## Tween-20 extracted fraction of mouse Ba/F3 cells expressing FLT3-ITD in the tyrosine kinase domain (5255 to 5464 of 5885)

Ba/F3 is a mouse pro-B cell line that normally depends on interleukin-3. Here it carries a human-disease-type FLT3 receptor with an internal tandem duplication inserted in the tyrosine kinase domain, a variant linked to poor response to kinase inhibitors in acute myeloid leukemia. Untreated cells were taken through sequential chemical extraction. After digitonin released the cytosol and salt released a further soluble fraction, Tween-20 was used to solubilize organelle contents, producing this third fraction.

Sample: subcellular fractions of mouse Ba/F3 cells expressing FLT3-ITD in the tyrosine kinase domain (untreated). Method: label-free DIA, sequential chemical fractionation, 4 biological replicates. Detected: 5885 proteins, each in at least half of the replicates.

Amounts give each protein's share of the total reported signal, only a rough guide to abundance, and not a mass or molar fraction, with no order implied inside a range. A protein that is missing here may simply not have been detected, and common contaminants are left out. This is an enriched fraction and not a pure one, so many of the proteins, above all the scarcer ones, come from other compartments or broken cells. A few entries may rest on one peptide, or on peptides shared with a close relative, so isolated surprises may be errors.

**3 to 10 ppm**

| gene | accession | protein | annotated in |
| --- | --- | --- | --- |
| Kctd5 | Q8VC57 | BTB/POZ domain-containing protein KCTD5 | cytoplasm and cytosol |
| Pigx | Q99LV7 | GPI alpha-1,4-mannosyltransferase I, stabilizing subunit | endoplasmic reticulum |

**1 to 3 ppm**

| gene | accession | name | annotated in |
| --- | --- | --- | --- |
| 1700025G04Rik | 1700025G04Rik |  |  |
| 2310061I04Rik | 2310061I04Rik |  |  |
| 3110009E18Rik | 3110009E18Rik |  |  |
| Aamdc | Q8R0P4 | Mth938 domain-containing protein | cytoplasm |
| Aar2 | Q9D2V5 | Protein AAR2 homolog |  |
| Abca1 | P41233 | Phospholipid-transporting ATPase ABCA1 | cell membrane and endosome |
| Actr5 | Q80US4 | Actin-related protein 5 | nucleus |
| Acvr1b | Q61271 | Activin receptor type-1B | cell membrane |
| Add2 | Q9QYB8 | Beta-adducin | cytoplasm and cytoskeleton |
| Adnp2 | Q8CHC8 | Activity-dependent neuroprotector homeobox protein 2 | nucleus |
| Aff3 | P51827 | AF4/FMR2 family member 3 | nucleus |
| Akap10 | O88845 | A-kinase anchor protein 10, mitochondrial | mitochondrion and membrane |
| Alg14 | Q9D081 | UDP-N-acetylglucosamine transferase subunit ALG14 | endoplasmic reticulum |
| Ankrd40 | Q5SUE8 | Ankyrin repeat domain-containing protein 40 |  |
| Ankrd54 | Q91WK7 | Ankyrin repeat domain-containing protein 54 | nucleus and cytoplasm |
| Aplp2 | Q06335 | Amyloid beta precursor like protein 2 | cell membrane and nucleus |
| Apool | Q78IK4 | MICOS complex subunit Mic27 | mitochondrion |
| Arhgap9 | Arhgap9 |  |  |
| Arl6ip1 | Q9JKW0 | ADP-ribosylation factor-like protein 6-interacting protein 1 | endomembrane system and endoplasmic reticulum |
| Atg12 | Q9CQY1 | Ubiquitin-like protein ATG12 | cytoplasm and preautophagosomal structure membrane |
| Atp5po | Q9DB20 | ATP synthase peripheral stalk subunit OSCP, mitochondrial | mitochondrion |
| Atp6v0c | P63082 | V-type proton ATPase 16 kDa proteolipid subunit c | cytoplasmic vesicle and clathrin-coated vesicle membrane |
| Atp8b4 | Atp8b4 |  |  |
| Atxn1 | P54254 | Ataxin-1 | cytoplasm and nucleus |
| Bloc1s6 | Q9R0C0 | Biogenesis of lysosome-related organelles complex 1 subunit 6 | cytoplasm and membrane |
| Brpf1 | B2RRD7 | Peregrin | nucleus and chromosome |
| Cacul1 | Q8R0X2 | CDK2-associated and cullin domain-containing protein 1 |  |
| Cask | O70589 | Peripheral plasma membrane protein CASK | nucleus and cytoplasm |
| Ccl9 | P51670 | C-C motif chemokine 9 | secreted |
| Ccnyl1 | D3YUJ3 | Cyclin-Y-like protein 1 | cell membrane |
| Cd151 | O35566 | CD151 antigen | cell membrane |
| Cdk13 | Q69ZA1 | Cyclin-dependent kinase 13 | nucleus |
| Chchd7 | Q8K2Q5 | Coiled-coil-helix-coiled-coil-helix domain-containing protein 7 | mitochondrion |
| Clasrp | Q8CFC7 | CLK4-associating serine/arginine rich protein | nucleus and nucleoplasm |
| Clspn | Q80YR7 | Claspin | nucleus |
| Cmc4 | Q61908 | Cx9C motif-containing protein 4 | mitochondrion |
| Cox7a2 | P48771 | Cytochrome c oxidase subunit 7A2, mitochondrial | mitochondrion |
| Crtc1 | Q68ED7 | CREB-regulated transcription coactivator 1 | cytoplasm and nucleus |
| Cryl1 | Q99KP3 | Lambda-crystallin homolog | cytoplasm |
| Ctnna2 | Q61301 | Catenin alpha-2 | cell membrane and cytoplasm |
| Cxcr4 | P70658 | C-X-C chemokine receptor type 4 | cell membrane and cell junction |
| Cyth4 | Q80YW0 | Cytohesin-4 | cell membrane |
| Cytip | Q91VY6 | Cytohesin-interacting protein | cytoplasm and early endosome |
| Dcun1d1 | Q9QZ73 | DCN1-like protein 1 | nucleus and cytoplasm |
| Ddb2 | Q99J79 | DNA damage-binding protein 2 | nucleus and chromosome |
| Ddx24 | Q9ESV0 | ATP-dependent RNA helicase DDX24 | cytoplasm and nucleus |
| Dusp23 | Q6NT99 | Dual specificity protein phosphatase 23 | cytoplasm and cytosol |
| E2f8 | Q58FA4 | Transcription factor E2F8 | nucleus |
| Ecd | Q9CS74 | Protein ecdysoneless homolog | cytoplasm and nucleus |
| Echdc3 | Q9D7J9 | Enoyl-CoA hydratase domain-containing protein 3, mitochondrial | mitochondrion |
| Ect2 | Q07139 | Protein ECT2 | nucleus and cytoplasm |
| Eif1b | Q9CXU9 | Eukaryotic translation initiation factor 1b |  |
| Elp2 | Q91WG4 | Elongator complex protein 2 | cytoplasm and nucleus |
| Ep400 | Q8CHI8 | E1A-binding protein p400 | nucleus |
| Erc1 | Q99MI1 | ELKS/Rab6-interacting/CAST family member 1 | cytoplasm and cytoskeleton |
| Espl1 | P60330 | Separin | cytoplasm and nucleus |
| Fahd2a | Q3TC72 | Oxaloacetate tautomerase Fahd2a, mitochondrial | mitochondrion |
| Fam133b | Q9CVI2 | Protein FAM133B |  |
| Fanca | Q9JL70 | Fanconi anemia group A protein homolog | nucleus and cytoplasm |
| Fbxw11 | Q5SRY7 | F-box/WD repeat-containing protein 11 | cytoplasm and nucleus |
| Fem1b | Q9Z2G0 | Protein fem-1 homolog B | cytoplasm and nucleus |
| Flcn | Q8QZS3 | Folliculin | lysosome and cytoplasm |
| Gabpb2 | P81069 | GA-binding protein subunit beta-2 | nucleus |
| Gemin2 | Q9CQQ4 | Gem-associated protein 2 | nucleus and gem |
| Ghdc | Q99J23 | GH3 domain-containing protein | endoplasmic reticulum and nucleus |
| Gimap1 | P70224 | GTPase IMAP family member 1 | endoplasmic reticulum and Golgi |
| Gmnn | O88513 | Geminin | cytoplasm and nucleus |
| Gpsm3 | Q3U1Z5 | G-protein-signaling modulator 3 | cytoplasm |
| Grb7 | Q03160 | Growth factor receptor-bound protein 7 | cytoplasm and cell projection |
| Gtse1 | Q8R080 | G2 and S phase-expressed protein 1 | cytoplasm and cytoskeleton |
| H2-T24 | H2-T24 |  |  |
| Haspin | Q9Z0R0 | Serine/threonine-protein kinase haspin | nucleus and chromosome |
| Hcfc2 | Q9D968 | Host cell factor 2 | cytoplasm and nucleus |
| Hspb11 | Hspb11 |  |  |
| Il27ra | O70394 | Interleukin-27 receptor subunit alpha | membrane |
| Il34 | Q8R1R4 | Interleukin-34 | secreted |
| Inpp1 | P49442 | Inositol polyphosphate 1-phosphatase |  |
| Ints2 | Q80UK8 | Integrator complex subunit 2 | nucleus and cytoplasm |
| Ints6 | Q6PCM2 | Integrator complex subunit 6 | nucleus and chromosome |
| Irf2 | P23906 | Interferon regulatory factor 2 | nucleus |
| Irf5 | P56477 | Interferon regulatory factor 5 | cytoplasm and nucleus |
| Kdm5a | Q3UXZ9 | Lysine-specific demethylase 5A | nucleus and nucleolus |
| Laptm5 | Q61168 | Lysosomal-associated transmembrane protein 5 | lysosome |
| Lchn | Lchn |  |  |
| Lrp8 | Q924X6 | Low-density lipoprotein receptor-related protein 8 | cell membrane and secreted |
| Lyrm1 | Q9CQB7 | LYR motif-containing protein 1 |  |
| Mad2l2 | Q9D752 | Mitotic spindle assembly checkpoint protein MAD2B | nucleus and cytoplasm |
| Mbp | P04370 | Myelin basic protein | myelin membrane and cytoplasm |
| Med18 | Q9CZ82 | Mediator of RNA polymerase II transcription subunit 18 | nucleus |
| Med19 | Q8C1S0 | Mediator of RNA polymerase II transcription subunit 19 | nucleus |
| Micall1 | Q8BGT6 | MICAL-like protein 1 | recycling endosome membrane and late endosome membrane |
| Mmgt1 | Q8K273 | ER membrane protein complex subunit 5 | endoplasmic reticulum and Golgi |
| Mocos | Q14CH1 | Molybdenum cofactor sulfurase |  |
| Mp68 | Mp68 |  |  |
| Mrm3 | Q5ND52 | rRNA methyltransferase 3, mitochondrial | mitochondrion |
| Mrps12 | O35680 | Small ribosomal subunit protein uS12m | mitochondrion |
| Msh3 | P13705 | DNA mismatch repair protein Msh3 |  |
| Msrb2 | Q78J03 | Methionine-R-sulfoxide reductase B2, mitochondrial | mitochondrion |
| Mtrf1 | Q8K126 | Peptide chain release factor 1, mitochondrial | mitochondrion |
| Naa60 | Q9DBU2 | N-alpha-acetyltransferase 60 | Golgi |
| Nadk | P58058 | NAD kinase |  |
| Nlrp5 | Q9R1M5 | NACHT, LRR and PYD domains-containing protein 5 | cytoplasm and cytoplasmic vesicle |
| Nom1 | Q3UFM5 | Nucleolar MIF4G domain-containing protein 1 | nucleus and nucleolus |
| Nop9 | Q8BMC4 | Nucleolar protein 9 |  |
| Nsun4 | Nsun4 |  |  |
| Nxpe3 | Nxpe3 |  |  |
| Orc2 | Q60862 | Origin recognition complex subunit 2 | nucleus |
| Pabpc6 | Pabpc6 |  |  |
| Panx1 | Q9JIP4 | Pannexin-1 | cell membrane and endoplasmic reticulum |
| Pcnt | P48725 | Pericentrin | cytoplasm and cytoskeleton |
| Phf10 | Q9D8M7 | PHD finger protein 10 | nucleus |
| Phf8 | Q80TJ7 | Histone lysine demethylase PHF8 | nucleus and nucleolus |
| Phrf1 | A6H619 | PHD and RING finger domain-containing protein 1 |  |
| Pi4kb | Q8BKC8 | Phosphatidylinositol 4-kinase beta | endomembrane system and mitochondrion |
| Pigb | Q9JJQ0 | GPI alpha-1,2-mannosyltransferase 3 | endoplasmic reticulum |
| Plcl2 | Q8K394 | Inactive phospholipase C-like protein 2 | cytoplasm |
| Pld2 | P97813 | Phospholipase D2 | cell membrane |
| Plekhh2 | Q8C115 | Pleckstrin homology domain-containing family H member 2 | cytoplasm and cytoskeleton |
| Pno1 | Q9CPS7 | RNA-binding protein PNO1 | nucleus and nucleolus |
| Polrmt | Q8BKF1 | DNA-directed RNA polymerase, mitochondrial | mitochondrion |
| Pop4 | Q9CR08 | Ribonuclease P protein subunit p29 | nucleus and nucleolus |
| Prrc2b | Q7TPM1 | Protein PRRC2B |  |
| Ptrhd1 | D3Z4S3 | Putative peptidyl-tRNA hydrolase PTRHD1 |  |
| Pwwp3a | Q6DID5 | PWWP domain-containing DNA repair factor 3A | nucleus |
| Pxylp1 | Q8BHA9 | 2-phosphoxylose phosphatase 1 | Golgi |
| Pygm | Q9WUB3 | Glycogen phosphorylase, muscle form |  |
| Rab12 | P35283 | Ras-related protein Rab-12 | recycling endosome membrane and lysosome |
| Rab43 | Q8CG50 | Ras-related protein Rab-43 | cytoplasmic vesicle and phagosome |
| Rad17 | Q6NXW6 | Cell cycle checkpoint protein RAD17 | nucleus and chromosome |
| Rad18 | Q9QXK2 | E3 ubiquitin-protein ligase RAD18 | nucleus and cytoplasm |
| Raf1 | Q99N57 | RAF proto-oncogene serine/threonine-protein kinase | cytoplasm and cell membrane |
| Rasa2 | P58069 | Ras GTPase-activating protein 2 | cell membrane |
| Rgcc | Q9DBX1 | Regulator of cell cycle RGCC | cytoplasm and nucleus |
| Rhoc | Q62159 | Rho-related GTP-binding protein RhoC | cell membrane and cleavage furrow |
| Rmnd5a | Q80YQ8 | E3 ubiquitin-protein ligase RMND5A | nucleus and nucleoplasm |
| Rnf115 | Q9D0C1 | E3 ubiquitin-protein ligase RNF115 | cytoplasm and cytoplasmic vesicle |
| Rnf168 | Q80XJ2 | E3 ubiquitin-protein ligase RNF168 | nucleus |
| Rnf26 | Q8BUH7 | E3 ubiquitin-protein ligase RNF26 | endoplasmic reticulum |
| Rnf31 | Q924T7 | E3 ubiquitin-protein ligase RNF31 | cytoplasm |
| Rnf34 | Q99KR6 | E3 ubiquitin-protein ligase RNF34 | cell membrane and endomembrane system |
| Rpl7l1 | Q9D8M4 | Large ribosomal subunit protein uL30-like 1 |  |
| Rpusd3 | Q14AI6 | Mitochondrial mRNA pseudouridine synthase Rpusd3 | mitochondrion |
| RtcA | Q9D7H3 | RNA 3'-terminal phosphate cyclase | nucleus and nucleoplasm |
| Rwdd4 | Q9CPR1 | RWD domain-containing protein 4 |  |
| Samd9l | Q69Z37 | Sterile alpha motif domain-containing protein 9-like | early endosome and mitochondrion |
| Sap130 | Q8BIH0 | Histone deacetylase complex subunit SAP130 | nucleus |
| Sesn2 | P58043 | Sestrin-2 | cytoplasm |
| Sez6l | Q6P1D5 | Seizure 6-like protein | cell membrane and endoplasmic reticulum |
| Sft2d2 | Q8VD57 | Vesicle transport protein SFT2B | membrane |
| Sirt3 | Q8R104 | NAD-dependent protein deacetylase sirtuin-3 | mitochondrion and cytoplasm |
| Skiv2l | Skiv2l |  |  |
| Slc15a4 | Q91W98 | Solute carrier family 15 member 4 | lysosome and endosome membrane |
| Slc36a1 | Q8K4D3 | Proton-coupled amino acid transporter 1 | cell membrane and apical cell membrane |
| Slc37a2 | Q9WU81 | Glucose-6-phosphate exchanger SLC37A2 | endoplasmic reticulum |
| Slc38a7 | Q8BWH0 | Sodium-coupled neutral amino acid transporter 7 | lysosome and cell projection |
| Slc39a1 | Q9QZ03 | Zinc transporter ZIP1 | cell membrane and endoplasmic reticulum |
| Slc9a6 | A1L3P4 | Sodium/hydrogen exchanger 6 | endosome membrane and recycling endosome membrane |
| Smarca2 | Q6DIC0 | SWI/SNF-related matrix-associated actin-dependent regulator of chromatin subfamily A member 2 | nucleus |
| Smg7 | Q5RJH6 | Nonsense-mediated mRNA decay factor SMG7 | cytoplasm and nucleus |
| Smg8 | Q8VE18 | Nonsense-mediated mRNA decay factor SMG8 |  |
| Smyd3 | Q9CWR2 | Histone-lysine N-methyltransferase SMYD3 | cytoplasm and nucleus |
| Snrnp48 | Q9D361 | U11/U12 small nuclear ribonucleoprotein 48 kDa protein | nucleus |
| Snupn | Q80W37 | Snurportin-1 | nucleus and cytoplasm |
| Snx16 | Q8C080 | Sorting nexin-16 | early endosome membrane and late endosome membrane |
| Spg11 | Q3UHA3 | Spatacsin | cytoplasm and cytosol |
| Spindoc | Q05AH6 | Spindlin interactor and repressor of chromatin-binding protein | nucleus and chromosome |
| Spred1 | Q924S8 | Sprouty-related, EVH1 domain-containing protein 1 | cell membrane and membrane |
| Stk11ip | Q3TAA7 | Serine/threonine-protein kinase 11-interacting protein | cytoplasm |
| Sufu | Q9Z0P7 | Suppressor of fused homolog | cytoplasm and nucleus |
| Sult1a1 | P52840 | Sulfotransferase 1A1 | cytoplasm |
| Supt7l | Q9CZV5 | STAGA complex 65 subunit gamma | nucleus |
| Syvn1 | Q9DBY1 | E3 ubiquitin-protein ligase synoviolin | endoplasmic reticulum |
| Taf5 | Q8C092 | Transcription initiation factor TFIID subunit 5 | nucleus |
| Tcf3 | P15806 | Transcription factor E2-alpha | nucleus |
| Tec | P24604 | Tyrosine-protein kinase Tec | cytoplasm and cell membrane |
| Tlk2 | O55047 | Serine/threonine-protein kinase tousled-like 2 | nucleus and nucleoplasm |
| Tmc6 | Q7TN60 | Transmembrane channel-like protein 6 | endoplasmic reticulum |
| Tmed1 | Q3V009 | Transmembrane emp24 domain-containing protein 1 | cell membrane and endoplasmic reticulum |
| Tmem154 | Q8C4Q9 | Transmembrane protein 154 | membrane |
| Tmem164 | Q6PHN7 | Transmembrane protein 164 | membrane |
| Tom1l2 | Q5SRX1 | TOM1-like protein 2 |  |
| Tonsl | Q6NZL6 | Tonsoku-like protein | nucleus and chromosome |
| Tpst2 | O88856 | Protein-tyrosine sulfotransferase 2 | Golgi |
| Traf2 | P39429 | TNF receptor-associated factor 2 | cytoplasm |
| Trappc10 | Q3TLI0 | Trafficking protein particle complex subunit 10 | Golgi |
| Trrap | Q80YV3 | Transformation/transcription domain-associated protein | nucleus |
| Tstd2 | Q3U269 | Thiosulfate sulfurtransferase/rhodanese-like domain-containing protein 2 |  |
| Ttc28 | Q80XJ3 | Tetratricopeptide repeat protein 28 | cytoplasm and cytoskeleton |
| Ttf2 | Q5NC05 | Transcription termination factor 2 | cytoplasm and nucleus |
| Tubgcp4 | Q9D4F8 | Gamma-tubulin complex component 4 | cytoplasm and cytoskeleton |
| Ube2q1 | Q7TSS2 | Ubiquitin-conjugating enzyme E2 Q1 | nucleus and cell projection |
| Ubn1 | Q4G0F8 | Ubinuclein-1 | nucleus and nucleoplasm |
| Ubr2 | Q6WKZ8 | E3 ubiquitin-protein ligase UBR2 | nucleus and chromosome |
| Usf1 | Q61069 | Upstream stimulatory factor 1 | nucleus |
| Vezt | Q3ZK22 | Vezatin | cell membrane and cell projection |
| Vgll4 | Q80V24 | Transcription cofactor vestigial-like protein 4 | nucleus |
| Wdr6 | Q99ME2 | tRNA (34-2'-O)-methyltransferase regulator WDR6 | cytoplasm |
| Wdr73 | Q9CWR1 | Integrator complex assembly factor WDR73 | cytoplasm and cytoskeleton |
| Wdr74 | Q8VCG3 | WD repeat-containing protein 74 | nucleus and nucleolus |
| Wdr81 | Q5ND34 | WD repeat-containing protein 81 | early endosome membrane and late endosome membrane |
| Xylb | Q3TNA1 | Xylulose kinase |  |
| Zbtb11 | G5E8B9 | Zinc finger and BTB domain-containing protein 11 | nucleus and nucleolus |
| Zfp36l2 | P23949 | mRNA decay activator protein ZFP36L2 | nucleus and cytoplasm |
| Zhx1 | P70121 | Zinc fingers and homeoboxes protein 1 | nucleus |
| Zmym5 | Q3U2E2 | Zinc finger MYM-type protein 5 | nucleus |
| Zmynd8 | Zmynd8 |  |  |
| Znf318 | Q99PP2 | Zinc finger protein 318 | nucleus |
| Znf568 | E9PYI1 | Zinc finger protein 568 | nucleus |